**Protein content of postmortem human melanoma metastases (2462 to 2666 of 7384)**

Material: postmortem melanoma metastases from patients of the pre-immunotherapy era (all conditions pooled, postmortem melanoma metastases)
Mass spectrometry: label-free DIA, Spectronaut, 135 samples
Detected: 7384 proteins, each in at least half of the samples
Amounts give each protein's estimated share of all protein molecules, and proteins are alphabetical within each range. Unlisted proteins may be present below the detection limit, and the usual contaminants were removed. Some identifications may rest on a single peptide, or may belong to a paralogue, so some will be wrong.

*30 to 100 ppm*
ABHD16A (Phosphatidylserine lipase ABHD16A)
ACAD9 (Complex I assembly factor ACAD9, mitochondrial)
ACADSB (Short/branched chain specific acyl-CoA dehydrogenase, mitochondrial)
ACSS1 (Acetyl-coenzyme A synthetase 2-like, mitochondrial)
AGPAT1 (1-acyl-sn-glycerol-3-phosphate acyltransferase alpha)
AGR2 (Anterior gradient protein 2 homolog)
AIP (AH receptor-interacting protein)
AKT3 (RAC-gamma serine/threonine-protein kinase)
ALDH16A1 (Aldehyde dehydrogenase family 16 member A1)
ALDH1A3 (Retinaldehyde dehydrogenase 3)
ALDH1L1 (Cytosolic 10-formyltetrahydrofolate dehydrogenase)
AMPD2 (AMP deaminase 2)
ANK2 (Ankyrin-2)
AP3M2 (AP-3 complex subunit mu-2)
APOB (Apolipoprotein B-100)
ARHGEF16 (Rho guanine nucleotide exchange factor 16)
ATXN10 (Ataxin-10)
ATXN2L (Ataxin-2-like protein)
BCLAF1 (Bcl-2-associated transcription factor 1)
BDH1 (D-beta-hydroxybutyrate dehydrogenase, mitochondrial)
BET1 (BET1 homolog)
BPNT2 (Golgi-resident adenosine 3',5'-bisphosphate 3'-phosphatase)
BRCC3 (Lys-63-specific deubiquitinase BRCC36)
BRIX1 (Ribosome biogenesis protein BRX1 homolog)
C1S (Complement C1s subcomponent)
C7 (Complement component C7)
C8A (Complement component C8 alpha chain)
C8G (Complement component C8 gamma chain)
CARS2 (Probable cysteine--tRNA ligase, mitochondrial)
CASC3 (Protein CASC3)
CD58 (Lymphocyte function-associated antigen 3)
CD68 (Macrosialin)
CDK9 (Cyclin-dependent kinase 9)
CETN2 (Centrin-2)
CHCHD4 (Mitochondrial intermembrane space import and assembly protein 40)
CHMP1A (Charged multivesicular body protein 1a)
CHMP5 (Charged multivesicular body protein 5)
CIAO1 (Probable cytosolic iron-sulfur protein assembly protein CIAO1)
CMAS (N-acylneuraminate cytidylyltransferase)
CNN1 (Calponin-1)
CNN2 (Calponin-2)
CSNK2A2 (Casein kinase II subunit alpha')
CTSH (Pro-cathepsin H)
CYRIB (CYFIP-related Rac1 interactor B)
CYSTM1 (Cysteine-rich and transmembrane domain-containing protein 1)
DARS2 (Aspartate--tRNA ligase, mitochondrial)
DDX21 (Nucleolar RNA helicase 2)
DHRS4 (Dehydrogenase/reductase SDR family member 4)
DNAJC10 (DnaJ homolog subfamily C member 10)
DYNC1LI1 (Cytoplasmic dynein 1 light intermediate chain 1)
ECHDC1 (Ethylmalonyl-CoA decarboxylase)
ECM1 (Extracellular matrix protein 1)
EGLN3 (Prolyl hydroxylase EGLN3)
EIF4EBP1 (Eukaryotic translation initiation factor 4E-binding protein 1)
EMC2 (ER membrane protein complex subunit 2)
EMC8 (ER membrane protein complex subunit 8)
EMILIN2 (EMILIN-2)
EOGT (EGF domain-specific O-linked N-acetylglucosamine transferase)
EPB41L3 (Band 4.1-like protein 3)
EPHB3 (Ephrin type-B receptor 3)
ERI3 (ERI1 exoribonuclease 3)
EXOC1 (Exocyst complex component 1)
EXOSC8 (Exosome complex component RRP43)
FAHD2A (Oxaloacetate tautomerase FAHD2A, mitochondrial)
FAM120A (Constitutive coactivator of PPAR-gamma-like protein 1)
FAM210A (Protein FAM210A)
FAM98A (Protein FAM98A)
FILIP1L (Filamin A-interacting protein 1-like)
FMNL1 (Formin-like protein 1)
FN3K (Fructosamine-3-kinase)
FOCAD (Focadhesin)
FOLR2 (Folate receptor beta)
GALE (UDP-glucose 4-epimerase)
GALNS (N-acetylgalactosamine-6-sulfatase)
GAPVD1 (GTPase-activating protein and VPS9 domain-containing protein 1)
GFPT2 (Glutamine--fructose-6-phosphate aminotransferase [isomerizing] 2)
GMPPA (Mannose-1-phosphate guanylyltransferase regulatory subunit alpha)
GNG5 (Guanine nucleotide-binding protein G(I)/G(S)/G(O) subunit gamma-5)
GNL1 (Guanine nucleotide-binding protein-like 1)
GNPDA2 (Glucosamine-6-phosphate deaminase 2)
GPAA1 (GPI-anchor transamidase component GPAA1)
GRSF1 (G-rich sequence factor 1)
HDAC1 (Histone deacetylase 1)
HSF1 (Heat shock factor protein 1)
HSPB6 (Heat shock protein beta-6)
IDI1 (Isopentenyl-diphosphate Delta-isomerase 1)
IFI35 (Interferon-induced 35 kDa protein)
IGSF8 (Immunoglobulin superfamily member 8)
ITGAX (Integrin alpha-X)
JPT2 (Jupiter microtubule associated homolog 2)
KDELR1 (ER lumen protein-retaining receptor 1)
KIF20A (Kinesin-like protein KIF20A)
KNTC1 (Kinetochore-associated protein 1)
LACTB2 (Endoribonuclease LACTB2)
LAMTOR5 (Ragulator complex protein LAMTOR5)
LCN2 (Neutrophil gelatinase-associated lipocalin)
LGALS9 (Galectin-9)
LIN7A (Protein lin-7 homolog A)
LSM12 (Protein LSM12)
MAN2B1 (Lysosomal alpha-mannosidase)
MAOA (Amine oxidase [flavin-containing] A)
MAVS (Mitochondrial antiviral-signaling protein)
MECP2 (Methyl-CpG-binding protein 2)
MIA (Melanoma-derived growth regulatory protein)
MNDA (Myeloid cell nuclear differentiation antigen)
MOCS2 (Molybdopterin synthase sulfur carrier subunit)
MRC1 (Macrophage mannose receptor 1)
MRPL11 (Large ribosomal subunit protein uL11m)
MRPL19 (Large ribosomal subunit protein bL19m)
MRPL22 (Large ribosomal subunit protein uL22m)
MRPL39 (Large ribosomal subunit protein mL39)
MSI2 (RNA-binding protein Musashi homolog 2)
MSRA (Mitochondrial peptide methionine sulfoxide reductase)
MSTO1 (Protein misato homolog 1)
MT-ND3 (NADH-ubiquinone oxidoreductase chain 3)
MT1X (Metallothionein-1X)
MTIF2 (Translation initiation factor IF-2, mitochondrial)
MTX1 (Metaxin-1)
MVD (Diphosphomevalonate decarboxylase)
MYG1 (MYG1 exonuclease)
MYOF (Myoferlin)
NADK2 (NAD kinase 2, mitochondrial)
NANP (N-acylneuraminate-9-phosphatase)
NCAN (Neurocan core protein)
NDUFAF2 (NADH dehydrogenase [ubiquinone] 1 alpha subcomplex assembly factor 2)
NDUFAF3 (NADH dehydrogenase [ubiquinone] 1 alpha subcomplex assembly factor 3)
NDUFAF4 (NADH dehydrogenase [ubiquinone] 1 alpha subcomplex assembly factor 4)
NPC1 (NPC intracellular cholesterol transporter 1)
NUCB2 (Nucleobindin-2)
NUDT4 (Diphosphoinositol polyphosphate phosphohydrolase 2)
NUP107 (Nuclear pore complex protein Nup107)
PAPSS2 (Bifunctional 3'-phosphoadenosine 5'-phosphosulfate synthase 2)
PCYT1B (Choline-phosphate cytidylyltransferase B)
PDHX (Pyruvate dehydrogenase protein X component, mitochondrial)
PGP (Glycerol-3-phosphate phosphatase)
PHAX (Phosphorylated adapter RNA export protein)
PIBF1 (Progesterone-induced-blocking factor 1)
PIH1D1 (PIH1 domain-containing protein 1)
PITPNA (Phosphatidylinositol transfer protein alpha isoform)
PLEKHO2 (Pleckstrin homology domain-containing family O member 2)
PNPO (Pyridoxine-5'-phosphate oxidase)
POFUT1 (GDP-fucose protein O-fucosyltransferase 1)
POLR2J (DNA-directed RNA polymerase II subunit RPB11-a)
PPIL3 (Peptidyl-prolyl cis-trans isomerase-like 3)
PRKCD (Protein kinase C delta type)
PRTN3 (Myeloblastin)
PSMG2 (Proteasome assembly chaperone 2)
PSPH (Phosphoserine phosphatase)
PTK7 (Inactive tyrosine-protein kinase 7)
PUDP (Pseudouridine-5'-phosphatase)
PYCR1 (Pyrroline-5-carboxylate reductase 1, mitochondrial)
RAB1B (Ras-related protein Rab-1B)
RAP2B (Ras-related protein Rap-2b)
RGPD8 (RANBP2-like and GRIP domain-containing protein 8)
RNF31 (E3 ubiquitin-protein ligase RNF31)
ROMO1 (Reactive oxygen species modulator 1)
RRAGA (Ras-related GTP-binding protein A)
RRS1 (Ribosome biogenesis regulatory protein homolog)
SART1 (U4/U6.U5 tri-snRNP-associated protein 1)
SCAMP4 (Secretory carrier-associated membrane protein 4)
SCD (Stearoyl-CoA desaturase)
SDHD (Succinate dehydrogenase [ubiquinone] cytochrome b small subunit, mitochondrial)
SEC63 (Translocation protein SEC63 homolog)
SEH1L (Nucleoporin SEH1)
SEPTIN4 (Septin-4)
SERPINB6 (Serpin B6)
SH3PXD2B (SH3 and PX domain-containing protein 2B)
SKIC3 (Superkiller complex protein 3)
SKIC8 (Superkiller complex protein 8)
SLC1A5 (Neutral amino acid transporter B(0))
SLC25A20 (Mitochondrial carnitine/acylcarnitine carrier protein)
SLC6A15 (Sodium-dependent neutral amino acid transporter B(0)AT2)
SNAP23 (Synaptosomal-associated protein 23)
SNX18 (Sorting nexin-18)
SNX8 (Sorting nexin-8)
SPRY4 (Protein sprouty homolog 4)
SRGAP1 (SLIT-ROBO Rho GTPase-activating protein 1)
SRSF4 (Serine/arginine-rich splicing factor 4)
STAT2 (Signal transducer and activator of transcription 2)
STAU1 (Double-stranded RNA-binding protein Staufen homolog 1)
SUPT6H (Transcription elongation factor SPT6)
SYNE2 (Nesprin-2)
TBL2 (Transducin beta-like protein 2)
TCERG1 (Transcription elongation regulator 1)
THBS4 (Thrombospondin-4)
TMBIM6 (Bax inhibitor 1)
TOLLIP (Toll-interacting protein)
TOMM22 (Mitochondrial import receptor subunit TOM22 homolog)
TOMM40 (Mitochondrial import receptor subunit TOM40 homolog)
TRAPPC2L (Trafficking protein particle complex subunit 2-like protein)
TSG101 (Tumor susceptibility gene 101 protein)
TTC9C (Tetratricopeptide repeat protein 9C)
TTF2 (Transcription termination factor 2)
UBL5 (Ubiquitin-like protein 5)
UBTF (Nucleolar transcription factor 1)
UBXN1 (UBX domain-containing protein 1)
UQCRFS1 (Cytochrome b-c1 complex subunit Rieske, mitochondrial)
VAC14 (Protein VAC14 homolog)
VKORC1L1 (Vitamin K epoxide reductase complex subunit 1-like protein 1)
VTI1B (Vesicle transport through interaction with t-SNAREs homolog 1B)
WBP2 (WW domain-binding protein 2)
WDR43 (WD repeat-containing protein 43)
WDR77 (Methylosome protein WDR77)
ZC3H13 (Zinc finger CCCH domain-containing protein 13)
ZC3HAV1L (Zinc finger CCCH-type antiviral protein 1-like)